Gill proteome of Mozambique tilapia at 105 g/kg salinity compared with freshwater

Mozambique tilapia (Oreochromis mossambicus) were acclimated from freshwater to 105 g/kg salinity, roughly three times seawater and near the limit this euryhaline fish tolerates. Their whole gills were compared with those of freshwater fish handled in parallel. The Na-K-2Cl cotransporter NKCC1 (SLC12A2) drives salt secretion by gill ionocytes. Inositol monophosphatase makes the osmolyte myo-inositol.

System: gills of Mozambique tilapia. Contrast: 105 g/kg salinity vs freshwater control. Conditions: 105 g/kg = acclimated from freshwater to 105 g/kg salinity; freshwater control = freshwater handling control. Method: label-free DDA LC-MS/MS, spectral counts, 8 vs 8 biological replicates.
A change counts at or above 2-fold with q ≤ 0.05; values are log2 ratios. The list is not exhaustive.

Of 1139 proteins tested, 70 were higher and 31 lower in “105 g/kg” than in “freshwater control”.

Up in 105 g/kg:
- XP_003451972.1 – phosphoglycerate mutase 1: +4.6, 8/8 agree
- XP_019203727.1 – ATP-dependent 6-phosphofructokinase, platelet type isoform X3: +3.8, 8/8 agree
- XP_005461636.1 – NAD(P) transhydrogenase, mitochondrial: +3.3, 8/8 agree
- XP_003443735.1 – succinate dehydrogenase [ubiquinone] flavoprotein subunit, mitochondrial: +3.1, 8/8 agree
- XP_003457378.1 – NADH dehydrogenase [ubiquinone] 1 alpha subcomplex subunit 10, mitochondrial: +3.1, 8/8 agree
- XP_003444862.1 – ATP synthase F(0) complex subunit B1, mitochondrial: +3.0, 8/8 agree
- XP_003455932.1 – NADH-ubiquinone oxidoreductase 75 kDa subunit, mitochondrial: +2.9, 8/8 agree
- XP_013121478.1 – MICOS complex subunit MIC60 isoform X3: +2.8, 7/8 agree
- XP_005465212.1 – prohibitin-2: +2.7, 8/8 agree
- XP_003440469.1 – electron transfer flavoprotein subunit alpha, mitochondrial: +2.7, 8/8 agree
- XP_003441865.1 – voltage-dependent anion-selective channel protein 2: +2.7, 8/8 agree
- XP_003454252.1 – succinate--CoA ligase: +2.6, 8/8 agree
- XP_003437607.1 – cytochrome c oxidase subunit 5A, mitochondrial: +2.4, 8/8 agree
- XP_003450637.1 – perlucin-like protein: +2.3, 8/8 agree
- XP_005449792.1 – methylmalonate-semialdehyde dehydrogenase [acylating], mitochondrial: +2.2, 8/8 agree
- XP_003458925.1 – very long-chain specific acyl-CoA dehydrogenase, mitochondrial: +2.2, 8/8 agree
- XP_003446886.1 – pyruvate dehydrogenase E1 component subunit alpha, mitochondrial: +2.1, 8/8 agree
- XP_003443657.1 – cystatin-B: +2.1, 8/8 agree
- XP_003449988.1 – superoxide dismutase: +2.1, 8/8 agree
- XP_005460136.2 – 2-oxoglutarate dehydrogenase, mitochondrial: +2.1, 8/8 agree
- XP_003459471.1 – stress-70 protein, mitochondrial: +2.0, 8/8 agree
- XP_003438945.1 – citrate synthase, mitochondrial: +2.0, 8/8 agree
- XP_003456712.2 – propionyl-CoA carboxylase alpha chain, mitochondrial isoform X2: +2.0, 8/8 agree
- XP_003442717.1 – cytochrome b-c1 complex subunit 1, mitochondrial: +2.0, 8/8 agree
- XP_003449855.1 – acetyl-CoA acetyltransferase, mitochondrial: +2.0, 8/8 agree
- XP_003446303.1 – trifunctional enzyme subunit beta, mitochondrial: +2.0, 8/8 agree
- XP_003439886.2 – fumarate hydratase, mitochondrial: +2.0, 8/8 agree
- XP_003456935.1 – NADH dehydrogenase [ubiquinone] iron-sulfur protein 3, mitochondrial: +1.9, 7/8 agree
- XP_003443820.1 – NADH dehydrogenase [ubiquinone] iron-sulfur protein 6, mitochondrial: +1.9, 7/8 agree
- XP_003437702.2 – pyruvate kinase PKM isoform X1: +1.9, 8/8 agree
- XP_003455220.1 – ATP synthase subunit O, mitochondrial: +1.8, 8/8 agree
- XP_003450710.1 – sodium/potassium-transporting ATPase subunit alpha-3 isoform X1: +1.8, 8/8 agree
- XP_003442945.1 – trifunctional enzyme subunit alpha, mitochondrial: +1.8, 8/8 agree
- XP_003456322.1 – 60 kDa heat shock protein, mitochondrial: +1.8, 8/8 agree
- XP_003440748.1 – SH3 domain-binding glutamic acid-rich-like protein 3: +1.7, 8/8 agree
- XP_003438780.1 – cytochrome b-c1 complex subunit 2, mitochondrial isoform X2: +1.7, 8/8 agree
- XP_003442303.1 – aspartate aminotransferase, mitochondrial: +1.7, 8/8 agree
- XP_003455876.1 – phosphoglycerate mutase 1: +1.7, 8/8 agree
- XP_005469277.2 – branched-chain-amino-acid aminotransferase, cytosolic: +1.6, 8/8 agree
- XP_003449549.1 – succinate--CoA ligase: +1.6, 8/8 agree
- XP_003443909.1 – sulfide:quinone oxidoreductase, mitochondrial: +1.6, 8/8 agree
- NP_001266612.1 – myoglobin: +1.6, 8/8 agree
- XP_003446128.1 – succinyl-CoA:3-ketoacid coenzyme A transferase 1, mitochondrial: +1.5, 8/8 agree
- XP_003441116.1 – thioredoxin-dependent peroxide reductase, mitochondrial: +1.5, 8/8 agree
- XP_003442910.1 – glycogen phosphorylase, liver form: +1.5, 8/8 agree
- XP_003451499.1 – phosphoglycerate kinase 1: +1.4, 8/8 agree
- XP_003453119.1 – dihydrolipoyllysine-residue succinyltransferase component of 2-oxoglutarate dehydrogenase complex, mitochondrial: +1.3, 8/8 agree
- XP_003448016.1 – envoplakin: +1.3, 8/8 agree
- XP_003451083.1 – 3-ketoacyl-CoA thiolase, mitochondrial: +1.3, 8/8 agree
- XP_003439905.1 – ATP synthase subunit delta, mitochondrial: +1.2, 8/8 agree
- XP_003446598.2 – sodium/potassium-transporting ATPase subunit alpha-1-like isoform X1: +1.2, 8/8 agree
- XP_003448120.1 – ATP synthase subunit gamma, mitochondrial isoform X1: +1.2, 8/8 agree
- XP_003442292.1 – cytochrome c oxidase subunit 4 isoform 1, mitochondrial: +1.2, 8/8 agree
- XP_003456401.1 – cytochrome b-c1 complex subunit 2, mitochondrial: +1.1, 8/8 agree
- XP_003456595.1 – glutathione S-transferase theta-3 isoform X2: +1.1, 8/8 agree
- XP_003444858.1: +1.1, 8/8 agree
- XP_003450524.1 – peroxiredoxin-5, mitochondrial: +1.1, 8/8 agree
- XP_003454182.1 – aspartate aminotransferase, cytoplasmic: +1.1, 8/8 agree
- XP_003446867.1 – fructose-bisphosphate aldolase C-B: +1.1, 8/8 agree
- XP_003447706.1 – pyruvate dehydrogenase E1 component subunit beta, mitochondrial: +1.1, 8/8 agree
- XP_003456078.1 – phosphate carrier protein, mitochondrial isoform X1: +1.0, 8/8 agree
- XP_003440908.1 – ATP synthase subunit beta, mitochondrial: +1.0, 8/8 agree
- XP_003450579.1 – electron transfer flavoprotein subunit beta: +1.0, 8/8 agree
- XP_003451720.1 – transitional endoplasmic reticulum ATPase: +1.0, 8/8 agree
- XP_003442064.1 – prohibitin: +1.0, 8/8 agree
- XP_003459908.2 – malate dehydrogenase, cytoplasmic isoform X2: +1.0, 8/8 agree
- XP_003439943.1 – peroxiredoxin-6: +1.0, 8/8 agree

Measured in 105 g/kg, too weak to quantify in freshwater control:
- XP_003439514.1 – solute carrier family 12 member 2 isoform X1: 8/8 replicates
- XP_005449080.1 – inositol monophosphatase 1 isoform X1: 8/8 replicates
- XP_003450004.1 – ATP synthase subunit d, mitochondrial: 8/8 replicates

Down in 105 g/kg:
- XP_003444080.1 – protein NDRG1 isoform X1: -3.3, 8/8 agree
- XP_013127692.1: -3.0, 8/8 agree
- XP_003450745.1: -2.7, 8/8 agree
- XP_019204553.1 – collagen alpha-1(XII) chain isoform X2: -2.6, 8/8 agree
- XP_005452412.1 – sodium/potassium-transporting ATPase subunit alpha-1 isoform X4: -2.4, 8/8 agree
- XP_013124055.1 – von Willebrand factor isoform X1: -2.2, 8/8 agree
- XP_019206973.1 – sodium/potassium-transporting ATPase subunit alpha-1 isoform X2: -2.1, 8/8 agree
- XP_003442496.1: -1.9, 8/8 agree
- NP_001269818.1 – collagen alpha-1(I) chain-like precursor: -1.8, 8/8 agree
- XP_003454134.1 – calpain-9: -1.8, 8/8 agree
- XP_003456470.1 – ammonium transporter Rh type B: -1.7, 8/8 agree
- XP_003452633.1 – cathepsin D: -1.7, 8/8 agree
- XP_019203430.1 – golgin subfamily A member 4 isoform X2: -1.7, 7/8 agree
- XP_003452717.1 – glutamine--fructose-6-phosphate aminotransferase [isomerizing] 1: -1.6, 8/8 agree
- XP_019208299.2 – collagen alpha-3(VI) chain: -1.5, 7/8 agree
- XP_003447511.1 – coatomer subunit alpha: -1.5, 8/8 agree
- XP_003454037.1 – sarcoplasmic/endoplasmic reticulum calcium ATPase 1 isoform X1: -1.5, 8/8 agree
- NP_001269826.1 – collagen alpha-2(I) chain precursor: -1.4, 8/8 agree
- XP_003453824.1 – keratin, type I cytoskeletal 20: -1.4, 8/8 agree
- XP_003440692.1 – heat shock protein HSP 90-alpha: -1.3, 8/8 agree
- NP_001266373.1 – collagen alpha-1(I) chain precursor: -1.3, 8/8 agree
- XP_003449546.1 – plastin-2: -1.3, 8/8 agree
- XP_013120959.2 – collagen alpha-2(VI) chain: -1.2, 8/8 agree
- XP_003437831.2 – gelsolin isoform X1: -1.2, 8/8 agree
- XP_005467602.1 – neutral alpha-glucosidase AB isoform X3: -1.2, 8/8 agree
- XP_003440148.1: -1.1, 8/8 agree
- XP_003439355.1 – proteasome activator complex subunit 2: -1.1, 8/8 agree
- XP_003442045.1 – band 3 anion exchange protein: -1.0, 8/8 agree

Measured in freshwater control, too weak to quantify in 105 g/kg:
- XP_013132431.1 – IgGFc-binding protein: 8/8 replicates
- XP_019220227.1 – uncharacterized protein LOC100699110 isoform X1: 8/8 replicates
- XP_003459856.1 – anterior gradient protein 2 homolog: 8/8 replicates

The increases centre on mitochondria: respiratory chain subunits, citric acid cycle enzymes, prohibitin-2 and MICOS subunit MIC60, together with superoxide dismutase. NKCC1 and inositol monophosphatase 1 were detected only in salt-acclimated gills. Collagens, cathepsin D and sodium/potassium-ATPase alpha-1 isoforms decrease, suggesting remodelling of the connective tissue and the ionocyte population.